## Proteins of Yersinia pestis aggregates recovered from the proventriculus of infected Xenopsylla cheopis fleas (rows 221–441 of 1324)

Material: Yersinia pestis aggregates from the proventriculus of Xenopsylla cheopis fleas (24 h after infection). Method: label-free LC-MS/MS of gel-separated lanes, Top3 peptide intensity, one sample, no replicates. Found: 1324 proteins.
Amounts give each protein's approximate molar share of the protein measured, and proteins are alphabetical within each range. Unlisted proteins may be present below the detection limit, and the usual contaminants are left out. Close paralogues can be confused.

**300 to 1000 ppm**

| id | name | organism |
| --- | --- | --- |
| accC | Biotin carboxylase | Yersinia pestis |
| adk | Adenylate kinase | Yersinia pestis |
| alaS | Alanine--tRNA ligase | Yersinia pestis |
| arcA | Aerobic respiration control protein | Yersinia pestis |
| arnB | UDP-4-amino-4-deoxy-L-arabinose--oxoglutarate aminotransferase | Yersinia pestis |
| arnT | Undecaprenyl phosphate-alpha-4-amino-4-deoxy-L-arabinose arabinosyl transferase | Yersinia pestis |
| asd | Aspartate-semialdehyde dehydrogenase | Yersinia pestis |
| asnS | Asparagine--tRNA ligase | Yersinia pestis |
| atpC | ATP synthase epsilon chain | Yersinia pestis |
| b3785 | ECA polysaccharide chain length modulation protein | Yersinia pestis |
| bamC | Outer membrane protein assembly factor BamC | Yersinia pestis |
| bglY | DNA-binding protein | Yersinia pestis |
| bipA | Putative GTPase | Yersinia pestis |
| caf1 | F1 capsule antigen | Yersinia pestis |
| caf1A | F1 capsule-anchoring protein | Yersinia pestis |
| caf1M | Chaperone protein caf1M | Yersinia pestis |
| cap | cAMP-regulatory protein | Yersinia pestis |
| carB | Carbamoyl phosphate synthase large chain | Yersinia pestis |
| clpB | Chaperone protein ClpB | Yersinia pestis |
| clpP | ATP-dependent Clp protease proteolytic subunit | Yersinia pestis |
| cutC | PF03932 family protein CutC | Yersinia pestis |
| cybA | Succinate dehydrogenase cytochrome b556 subunit | Yersinia pestis |
| cydB | Cytochrome D ubiquinol oxidase subunit II | Yersinia pestis |
| dacA | Serine-type D-Ala-D-Ala carboxypeptidase | Yersinia pestis |
| dcd | dCTP deaminase | Yersinia pestis |
| degP | Periplasmic serine endoprotease DegP-like | Yersinia pestis |
| degQ | Periplasmic serine endoprotease DegP-like | Yersinia pestis |
| dnaF | Ribonucleoside-diphosphate reductase | Yersinia pestis |
| dnaK | Chaperone protein DnaK | Yersinia pestis |
| dps | DNA protection during starvation protein | Yersinia pestis |
| dsbA | Thiol:disulfide interchange protein DsbA | Yersinia pestis |
| fabA | 3-hydroxydecanoyl-[acyl-carrier-protein] dehydratase | Yersinia pestis |
| fabG | 3-oxoacyl-[acyl-carrier-protein] reductase | Yersinia pestis |
| fabZ | 3-hydroxyacyl-[acyl-carrier-protein] dehydratase FabZ | Yersinia pestis |
| fadI | 3-ketoacyl-CoA thiolase | Yersinia pestis |
| fadJ | Fatty acid oxidation complex subunit alpha | Yersinia pestis |
| fcuA | Ferrichrome receptor protein | Yersinia pestis |
| fklB | Peptidylprolyl isomerase | Yersinia pestis |
| ftn | Ferritin | Yersinia pestis |
| ftsB | Ribonucleoside-diphosphate reductase | Yersinia pestis |
| ftsH | Cell division protein | Yersinia pestis |
| galB | UDP-glucose--hexose-1-phosphate uridylyltransferase | Yersinia pestis |
| gdhA | Glutamate dehydrogenase | Yersinia pestis |
| glcA |  | Yersinia pestis |
| glgP | Alpha-1,4 glucan phosphorylase | Yersinia pestis |
| glmU | Bifunctional protein GlmU | Yersinia pestis |
| gltX | Glutamate--tRNA ligase | Yersinia pestis |
| gmhA | Phosphoheptose isomerase | Yersinia pestis |
| gptB | PTS system mannose-specific EIIAB component | Yersinia pestis |
| gst | Glutathione S-transferase | Yersinia pestis |
| guaA | GMP synthase [glutamine-hydrolyzing] | Yersinia pestis |
| gyrA | DNA topoisomerase (ATP-hydrolyzing) | Yersinia pestis |
| hdeD | Putative membrane protein | Yersinia pestis |
| hisJ | Histidine-binding periplasmic protein | Yersinia pestis |
| hisS | Histidine--tRNA ligase | Yersinia pestis |
| hmuS | Hemin transport protein HmuS | Yersinia pestis |
| hslI | D-lactate dehydrogenase | Yersinia pestis |
| htpG | Chaperone protein HtpG | Yersinia pestis |
| hupA | DNA-binding protein HU-alpha | Yersinia pestis |
| ileS | Isoleucine--tRNA ligase | Yersinia pestis |
| infC | Translation initiation factor IF-3 | Yersinia pestis |
| irp1 | Irp1 protein | Yersinia pestis |
| katG | Catalase-peroxidase | Yersinia pestis |
| kdsA | 2-dehydro-3-deoxyphosphooctonate aldolase | Yersinia pestis |
| leuS | Leucine--tRNA ligase | Yersinia pestis |
| lldD | L-lactate dehydrogenase | Yersinia pestis |
| lolB | Outer-membrane lipoprotein LolB | Yersinia pestis |
| lptD | LPS-assembly protein LptD | Yersinia pestis |
| lsrG | (4S)-4-hydroxy-5-phosphonooxypentane-2,3-dione isomerase | Yersinia pestis |
| lysS | Lysine--tRNA ligase | Yersinia pestis |
| maeA | NAD-dependent malic enzyme | Yersinia pestis |
| maeB | NADP-dependent malic enzyme | Yersinia pestis |
| malK | Maltose/maltodextrin import ATP-binding protein MalK | Yersinia pestis |
| mppA | Putative periplasmic murein peptide-binding protein | Yersinia pestis |
| mtnN | 5'-methylthioadenosine/S-adenosylhomocysteine nucleosidase | Yersinia pestis |
| ndk | Nucleoside diphosphate kinase | Yersinia pestis |
| nitA | Transcription termination factor | Yersinia pestis |
| NOV44285.1 | putative myosin class ii heavy chain | Xenopsylla cheopis |
| NOV44395.1 | putative aldehyde dehydrogenase, partial | Xenopsylla cheopis |
| NOV44404.1 | putative triosephosphate isomerase | Xenopsylla cheopis |
| NOV44659.1 | putative glutamate/leucine/phenylalanine/valine dehydrogenase | Xenopsylla cheopis |
| NOV45141.1 | putative aldo/keto reductase family | Xenopsylla cheopis |
| NOV45158.1 | putative moesin/ezrin/radixin protein 1 isoform x4, partial | Xenopsylla cheopis |
| NOV45429.1 | putative serine protease, partial | Xenopsylla cheopis |
| NOV45609.1 | putative metalloexopeptidase | Xenopsylla cheopis |
| NOV45743.1 | putative mitochondrial solute carrier protein | Xenopsylla cheopis |
| NOV46159.1 | putative insulinase | Xenopsylla cheopis |
| NOV46210.1 | putative cytochrome | Xenopsylla cheopis |
| NOV46270.1 | putative enolase | Xenopsylla cheopis |
| NOV46408.1 | putative fructose-biphosphate aldolase, partial | Xenopsylla cheopis |
| NOV46681.1 | putative glutathione s-transferase-like protein | Xenopsylla cheopis |
| NOV47155.1 | putative rna-binding translational regulator irp aconitase superfamily | Xenopsylla cheopis |
| NOV47217.1 | putative secreted protein precursor, partial | Xenopsylla cheopis |
| NOV47478.1 | putative aicar transformylase/imp cyclohydrolase/methylglyoxal synthase | Xenopsylla cheopis |
| NOV47638.1 | putative puromycin-sensitive aminopeptidase, partial | Xenopsylla cheopis |
| NOV47830.1 | putative fatty acid-binding protein fabp | Xenopsylla cheopis |
| NOV47969.1 | putative citrate synthase | Xenopsylla cheopis |
| NOV48026.1 | putative vacuolar h+-atpase v1 sector subunit b | Xenopsylla cheopis |
| NOV48130.1 | putative glyceraldehyde 3-phosphate dehydrogenase | Xenopsylla cheopis |
| NOV48266.1 | putative annexin | Xenopsylla cheopis |
| NOV48492.1 | putative actin regulatory protein supervillin gelsolin/villin family | Xenopsylla cheopis |
| NOV48989.1 | putative sodium/potassium-transporting atpase subunit beta-2 | Xenopsylla cheopis |
| NOV49172.1 | putative vitellogenin-like protein, partial | Xenopsylla cheopis |
| NOV49280.1 | putative ly-6/neurotoxin 2 locusta migratoria, partial | Xenopsylla cheopis |
| NOV49297.1 | putative calcium-transporting atpase sarcoplasmic/endoplasmic reticulum type isoform x1 | Xenopsylla cheopis |
| NOV49461.1 | putative mucin/alpha-tectorin, partial | Xenopsylla cheopis |
| NOV49692.1 | putative alkaline phosphatase-like protein, partial | Xenopsylla cheopis |
| NOV49721.1 | putative beta-galactosidase | Xenopsylla cheopis |
| NOV49949.1 | putative trypsin-like serine protease | Xenopsylla cheopis |
| NOV50080.1 | putative beta-galactosidase | Xenopsylla cheopis |
| NOV50108.1 | putative peptidase m14 carboxypeptidase subfamily protein | Xenopsylla cheopis |
| NOV50119.1 | putative peptidase m14 carboxypeptidase subfamily protein | Xenopsylla cheopis |
| NOV50239.1 | putative chitinase | Xenopsylla cheopis |
| NOV50395.1 | putative heat shock 70 kda protein cognate 3 | Xenopsylla cheopis |
| NOV50480.1 | protein disulfide-isomerase | Xenopsylla cheopis |
| NOV50682.1 | putative secreted metalloprotease | Xenopsylla cheopis |
| NOV50921.1 | putative zinc carboxypeptidase a 1-like protein | Xenopsylla cheopis |
| NOV51081.1 | putative trypsin-like serine protease | Xenopsylla cheopis |
| NOV51227.1 | putative secreted protein precursor | Xenopsylla cheopis |
| NOV51264.1 | putative secreted protein precursor | Xenopsylla cheopis |
| NOV51394.1 | hypothetical protein | Xenopsylla cheopis |
| NOV51459.1 | putative ferritin leptinotarsa decemlineata | Xenopsylla cheopis |
| NOV51598.1 | putative actin | Xenopsylla cheopis |
| NOV51624.1 | putative ferritin heavy subunit coptotermes formosanus | Xenopsylla cheopis |
| NOV51774.1 | putative secreted protein precursor | Xenopsylla cheopis |
| nqrC | Na(+)-translocating NADH-quinone reductase subunit C | Yersinia pestis |
| nqrF | Na(+)-translocating NADH-quinone reductase subunit F | Yersinia pestis |
| nrdD | Anaerobic ribonucleoside-triphosphate reductase | Yersinia pestis |
| nuoC | NADH-quinone oxidoreductase subunit C/D | Yersinia pestis |
| nuoG | NADH-quinone oxidoreductase subunit G | Yersinia pestis |
| nuoM | NADH dehydrogenase I subunit M | Yersinia pestis |
| pepA | Probable cytosol aminopeptidase | Yersinia pestis |
| pepD | Aminoacyl-histidine dipeptidase | Yersinia pestis |
| pepN | Aminopeptidase N | Yersinia pestis |
| pfkA | ATP-dependent 6-phosphofructokinase | Yersinia pestis |
| phoS | Phosphate-binding protein PstS | Yersinia pestis |
| pntB | NAD(P) transhydrogenase subunit beta | Yersinia pestis |
| poaA | Bifunctional protein PutA | Yersinia pestis |
| ppiA | Peptidyl-prolyl cis-trans isomerase | Yersinia pestis |
| ppiB | Peptidyl-prolyl cis-trans isomerase | Yersinia pestis |
| prc | Tail-specific protease | Yersinia pestis |
| proQ | RNA chaperone ProQ | Yersinia pestis |
| prs | Ribose-phosphate pyrophosphokinase | Yersinia pestis |
| psd | Phosphatidylserine decarboxylase proenzyme | Yersinia pestis |
| pst | Pesticin | Yersinia pestis |
| ptsI | Phosphoenolpyruvate-protein phosphotransferase | Yersinia pestis |
| purB | Adenylosuccinase | Yersinia pestis |
| pykF | Pyruvate kinase | Yersinia pestis |
| pyrB | Aspartate carbamoyltransferase catalytic subunit | Yersinia pestis |
| pyrC | Dihydroorotase | Yersinia pestis |
| pyrD | Dihydroorotate dehydrogenase (quinone) | Yersinia pestis |
| rnr | Exoribonuclease II | Yersinia pestis |
| rpe | Ribulose-phosphate 3-epimerase | Yersinia pestis |
| rplK | Large ribosomal subunit protein uL11 | Yersinia pestis |
| rplU | Large ribosomal subunit protein bL21 | Yersinia pestis |
| rplX | Large ribosomal subunit protein uL24 | Yersinia pestis |
| rpmA | Large ribosomal subunit protein bL27 | Yersinia pestis |
| rpsJ | Small ribosomal subunit protein uS10 | Yersinia pestis |
| rpsP | Small ribosomal subunit protein bS16 | Yersinia pestis |
| rpsQ | Small ribosomal subunit protein uS17 | Yersinia pestis |
| secD | Protein-export membrane protein SecD | Yersinia pestis |
| secF | Protein-export membrane protein SecF | Yersinia pestis |
| serC | Phosphoserine aminotransferase | Yersinia pestis |
| sfuA | Iron(III)-binding periplasmic protein | Yersinia pestis |
| skp | Chaperone protein Skp | Yersinia pestis |
| sodC | Superoxide dismutase | Yersinia pestis |
| sohB | Peptidase family U7 protein | Yersinia pestis |
| speA | Biosynthetic arginine decarboxylase | Yersinia pestis |
| sppA | Protease 4 | Yersinia pestis |
| ssb | Single-stranded DNA-binding protein | Yersinia pestis |
| surA | Chaperone SurA | Yersinia pestis |
| tas | Putative aldo/keto reductase-family protein | Yersinia pestis |
| trxB | Thioredoxin reductase | Yersinia pestis |
| ureB | Urease subunit beta | Yersinia pestis |
| valS | Valine--tRNA ligase | Yersinia pestis |
| ybtE | Salicyl-AMP ligase YbtE | Yersinia pestis |
| yfgM | Putative membrane protein | Yersinia pestis |
| yfiO | Putative lipoprotein | Yersinia pestis |
| yiaF | Putative exported protein | Yersinia pestis |
| YPMT1.42 | Putative periplasmic protein | Yersinia pestis |
| YPO0065 | Putative membrane protein | Yersinia pestis |
| YPO0284 | NAD(P)-bd_dom domain-containing protein | Yersinia pestis |
| YPO0285 | Heme iron utilization protein | Yersinia pestis |
| YPO0624 | Putative membrane protein | Yersinia pestis |
| YPO0938 | Putative carbon-nitrogen hydrolase | Yersinia pestis |
| YPO1040 | UPF0325 protein YPO1040/y3141/YP_2811 | Yersinia pestis |
| YPO1354 | Putative lipoprotein | Yersinia pestis |
| YPO1683 | Probable N-acetylmuramoyl-L-alanine amidase | Yersinia pestis |
| YPO2055 | Probable transcriptional regulatory protein YPO2055/y2255/YP_1898 | Yersinia pestis |
| YPO2073 | Putative lipoprotein | Yersinia pestis |
| YPO2292 | Putative lipoprotein | Yersinia pestis |
| YPO2462 | Uncharacterized protein | Yersinia pestis |
| YPO2511 | Putative exported protein | Yersinia pestis |
| YPO3199 | Probable short-chain dehydrogenase | Yersinia pestis |
| YPO3551 | Putative exported protein | Yersinia pestis |
| YPO3565 | Putative membrane protein | Yersinia pestis |
| YPO3590 | Uncharacterized protein | Yersinia pestis |
| YPO3671 | Putative carbon-nitrogen hydrolase | Yersinia pestis |
| YPO3838 | PEP_hydrolase domain-containing protein | Yersinia pestis |
| YPO3962 | Sugar-binding transport protein | Yersinia pestis |
| YPO4014 | Putative membrane protein | Yersinia pestis |
| yqjD | Putative membrane protein | Yersinia pestis |
| yrbC | Putative exported protein | Yersinia pestis |
| yrbD | Putative membrane protein | Yersinia pestis |

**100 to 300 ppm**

| gene or accession | protein | organism |
| --- | --- | --- |
| accD | Acetyl-coenzyme A carboxylase carboxyl transferase subunit beta | Yersinia pestis |
| cspE | Putative cold shock protein | Yersinia pestis |
| eda | KHG/KDPG aldolase | Yersinia pestis |
| envB | Rod shape-determining protein MreB | Yersinia pestis |
| frdC | Fumarate reductase subunit C | Yersinia pestis |
| gshB | Glutathione synthetase | Yersinia pestis |
| NOV46046.1 | putative phosphoserine aminotransferase, partial | Xenopsylla cheopis |
| NOV47407.1 | putative 2-cys thioredoxin peroxidase | Xenopsylla cheopis |
| NOV47499.1 | putative enoyl-coa isomerase | Xenopsylla cheopis |
| NOV50366.1 | putative pyridoxamine 5'-phosphate oxidase | Xenopsylla cheopis |
| pepQ | Xaa-Pro dipeptidase | Yersinia pestis |
| terC | Tellurium resistance protein | Yersinia pestis |
| thrS | Threonine--tRNA ligase | Yersinia pestis |
| YPO0627 | Putative translational inhibitor protein | Yersinia pestis |
| YPO0800 | Putative exported protein | Yersinia pestis |
| YPO2156 | Putative glucose-6-phosphate 1-epimerase | Yersinia pestis |
| YPO2202 | Putative lipoprotein | Yersinia pestis |